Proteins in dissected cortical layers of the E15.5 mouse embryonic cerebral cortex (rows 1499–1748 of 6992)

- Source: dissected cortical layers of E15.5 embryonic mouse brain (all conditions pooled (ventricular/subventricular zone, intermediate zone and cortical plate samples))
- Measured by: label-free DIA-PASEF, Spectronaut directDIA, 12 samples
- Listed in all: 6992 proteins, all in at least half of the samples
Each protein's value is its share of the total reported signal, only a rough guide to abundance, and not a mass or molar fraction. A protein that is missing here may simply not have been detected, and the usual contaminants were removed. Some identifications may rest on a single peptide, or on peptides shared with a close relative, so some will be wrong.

1499. Cops6; 100 ppm
1500. Txndc9; 100 ppm
1501. Mcts1; 100 ppm
1502. Vps52; 100 ppm
1503. Vamp3; 100 ppm
1504. Pygl; 100 ppm
1505. Epb41l1; 99 ppm
1506. Eloc; 99 ppm
1507. Pip4k2b; 99 ppm
1508. Sec24b; 99 ppm
1509. Kpna2; 99 ppm
1510. Ppp4c; 99 ppm
1511. Cpne1; 99 ppm
1512. Zc3h15; 99 ppm
1513. Smyd3; 99 ppm
1514. Atp9a; 99 ppm
1515. Igf2bp3; 99 ppm
1516. Ppih; 99 ppm
1517. Rbbp9; 98 ppm
1518. Vps4b; 98 ppm
1519. Afp; 98 ppm
1520. Sh3gl1; 98 ppm
1521. Hook3; 98 ppm
1522. Prpf3; 98 ppm
1523. Lrrc4b; 98 ppm
1524. Pgm2; 98 ppm
1525. Nploc4; 98 ppm
1526. Nmt2; 98 ppm
1527. Preb; 98 ppm
1528. Cdkn2aip; 97 ppm
1529. Maged2; 97 ppm
1530. Snx1; 97 ppm
1531. Rnf214; 97 ppm
1532. Nup62; 97 ppm
1533. Raly; 97 ppm
1534. Nbea; 97 ppm
1535. Mtrex; 97 ppm
1536. Letm1; 97 ppm
1537. Stx1b; 97 ppm
1538. Tmx3; 97 ppm
1539. Plppr3; 97 ppm
1540. Prkar2a; 96 ppm
1541. Igfbpl1; 96 ppm
1542. Ncapd2; 96 ppm
1543. Tomm40; 96 ppm
1544. Smap1; 96 ppm
1545. Mtarc2; 96 ppm
1546. Polr2a; 96 ppm
1547. Ctdspl2; 96 ppm
1548. Bola2; 96 ppm
1549. Hspa12a; 96 ppm
1550. Ugp2; 96 ppm
1551. Pcm1; 96 ppm
1552. Hspa13; 95 ppm
1553. Dnajc7; 95 ppm
1554. Nmt1; 95 ppm
1555. Spcs1; 95 ppm
1556. Timm8b; 95 ppm
1557. Urod; 95 ppm
1558. Eif2b3; 95 ppm
1559. Eml4; 94 ppm
1560. Tomm5; 94 ppm
1561. Sccpdh; 94 ppm
1562. Rpl35a; 94 ppm
1563. Cops4; 94 ppm
1564. Pepd; 94 ppm
1565. Dock7; 94 ppm
1566. Cip2a; 94 ppm
1567. Syne2; 94 ppm
1568. Hsdl1; 94 ppm
1569. Cntfr; 94 ppm
1570. Polr2c; 94 ppm
1571. Phf6; 94 ppm
1572. Scaf8; 94 ppm
1573. Snw1; 94 ppm
1574. Fads2; 94 ppm
1575. Gpd2; 94 ppm
1576. Elp2; 93 ppm
1577. Pc; 93 ppm
1578. Ago1; 93 ppm
1579. Insr; 93 ppm
1580. Stam; 93 ppm
1581. Neo1; 93 ppm
1582. Lcmt1; 93 ppm
1583. Slc25a20; 93 ppm
1584. Brd4; 93 ppm
1585. Apeh; 93 ppm
1586. Mta3; 92 ppm
1587. Gdap1l1; 92 ppm
1588. Pde1b; 92 ppm
1589. Supt5h; 92 ppm
1590. Farp1; 92 ppm
1591. Rab5b; 92 ppm
1592. Eif4g3; 92 ppm
1593. Nrf1; 92 ppm
1594. Trnt1; 92 ppm
1595. Prpsap1; 92 ppm
1596. Uchl5; 92 ppm
1597. Nsun2; 92 ppm
1598. Abi1; 92 ppm
1599. Smc3; 92 ppm
1600. Anapc2; 92 ppm
1601. Rae1; 92 ppm
1602. Get4; 91 ppm
1603. Naa50; 91 ppm
1604. Pkp4; 91 ppm
1605. Bles03; 91 ppm
1606. Gatd3; 91 ppm
1607. Smarcb1; 91 ppm
1608. Nup153; 91 ppm
1609. Rab6b; 91 ppm
1610. Nudcd1; 91 ppm
1611. Gldc; 91 ppm
1612. Stk24; 91 ppm
1613. Opa1; 91 ppm
1614. Ndufs6; 91 ppm
1615. Cars1; 91 ppm
1616. Dpm1; 91 ppm
1617. Nudt16l1; 91 ppm
1618. Coasy; 91 ppm
1619. Apool; 91 ppm
1620. Gstm7; 90 ppm
1621. Nsdhl; 90 ppm
1622. Cadm1; 90 ppm
1623. Ap3d1; 90 ppm
1624. Aimp2; 90 ppm
1625. Shtn1; 90 ppm
1626. Anxa5; 90 ppm
1627. QNG1; 90 ppm
1628. Gng3; 90 ppm
1629. Stx1a; 89 ppm
1630. Daglb; 89 ppm
1631. Pou3f3; 89 ppm
1632. Anks1a; 89 ppm
1633. Nup54; 89 ppm
1634. Spin1; 89 ppm
1635. Gpd1l; 89 ppm
1636. Snrpf; 89 ppm
1637. Smchd1; 89 ppm
1638. Ppp6r3; 89 ppm
1639. Ndufb1; 89 ppm
1640. Ube2v2; 89 ppm
1641. Erlin2; 89 ppm
1642. Ubl4a; 89 ppm
1643. Prpf40a; 89 ppm
1644. Sf3a2; 89 ppm
1645. Srgap2; 89 ppm
1646. Cfdp1; 89 ppm
1647. Map2k2; 89 ppm
1648. Ndufb3; 89 ppm
1649. Atp2b1; 89 ppm
1650. Rbm17; 88 ppm
1651. Prps1l1; 88 ppm, seen in 9 of 12
1652. Pds5b; 88 ppm
1653. Ptk2; 88 ppm
1654. Ak1; 88 ppm
1655. Wdr48; 87 ppm
1656. Auh; 87 ppm
1657. Get1; 87 ppm
1658. Cirbp; 87 ppm
1659. Dock6; 87 ppm
1660. Tbcc; 87 ppm
1661. Lrrc57; 87 ppm
1662. Golga2; 87 ppm
1663. Cnrip1; 87 ppm
1664. Ubxn7; 87 ppm
1665. Slirp; 87 ppm
1666. Tenm4; 87 ppm
1667. Tmem258; 87 ppm
1668. Cntnap5c; 87 ppm
1669. Cdh4; 86 ppm
1670. Ylpm1; 86 ppm
1671. Ube2e1; 86 ppm
1672. Iah1; 86 ppm
1673. Smarca2; 86 ppm
1674. Smap2; 86 ppm
1675. Pld3; 86 ppm
1676. Sart1; 86 ppm
1677. Slc2a1; 86 ppm
1678. Trir; 86 ppm
1679. Uba6; 86 ppm
1680. Cops7b; 86 ppm
1681. Acyp1; 86 ppm
1682. Mtx1; 85 ppm
1683. Sh3bgrl3; 85 ppm
1684. Acadm; 85 ppm
1685. Nt5c; 85 ppm
1686. Hspa4l; 85 ppm
1687. Atp5mk; 85 ppm
1688. Aif1l; 85 ppm
1689. Rps29; 84 ppm
1690. Gorasp2; 84 ppm
1691. Dnajb1; 84 ppm
1692. Thumpd1; 84 ppm
1693. Plpbp; 84 ppm
1694. Nup210; 84 ppm
1695. Rpa3; 84 ppm
1696. Cyth2; 84 ppm
1697. mt-Nd3; 84 ppm
1698. Spag7; 84 ppm
1699. Eif5b; 84 ppm
1700. Wdr37; 84 ppm
1701. Faf1; 84 ppm
1702. Ighv5-9-1; 84 ppm
1703. Wiz; 84 ppm
1704. Cdc27; 84 ppm
1705. Capn2; 84 ppm
1706. Gpx1; 84 ppm
1707. Csnk1e; 84 ppm
1708. Llgl1; 84 ppm
1709. Mat2b; 84 ppm
1710. Fam114a2; 83 ppm
1711. Raver1; 83 ppm
1712. Cdc16; 83 ppm
1713. Magi1; 83 ppm
1714. Islr2; 83 ppm
1715. Nae1; 83 ppm
1716. Lima1; 83 ppm
1717. Rnpep; 83 ppm
1718. Prkar1a; 83 ppm
1719. Tmed4; 83 ppm
1720. Stx12; 83 ppm
1721. Nup88; 83 ppm
1722. Septin5; 83 ppm
1723. Emc8; 82 ppm
1724. Ranbp3; 82 ppm
1725. Dnajc9; 82 ppm
1726. Lemd2; 82 ppm
1727. Trappc6b; 82 ppm
1728. Ca2; 82 ppm
1729. Fmc1; 82 ppm
1730. Usp4; 82 ppm
1731. Gatd1; 82 ppm
1732. Pcca; 82 ppm
1733. Pds5a; 82 ppm
1734. Gatad2b; 82 ppm
1735. Micos10; 82 ppm
1736. Ndufb9; 82 ppm
1737. Drap1; 81 ppm
1738. Cnot2; 81 ppm
1739. Ube4b; 81 ppm
1740. Irf2bp1; 81 ppm
1741. Ndufa8; 81 ppm
1742. Rnh1; 81 ppm
1743. Gtf3c1; 81 ppm
1744. Snrnp40; 81 ppm
1745. Akap12; 81 ppm
1746. Cd47; 81 ppm
1747. Pin4; 81 ppm
1748. Nop58; 81 ppm